ABHD10 (AB hydrolase-1 domain-containing protein) in Macaca fascicularis [A0A2K5WKD0]

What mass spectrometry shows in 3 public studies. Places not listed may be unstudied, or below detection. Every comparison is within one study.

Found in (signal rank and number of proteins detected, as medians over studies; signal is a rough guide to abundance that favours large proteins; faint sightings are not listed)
  sperm  rank 220 of 1500 (1 study)
  liver  rank 1100 of 4300 (1 study)

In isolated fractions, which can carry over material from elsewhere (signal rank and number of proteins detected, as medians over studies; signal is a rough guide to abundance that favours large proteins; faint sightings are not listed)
  cerebral cortex, synaptosomes  rank 270 of 7900 (1 study)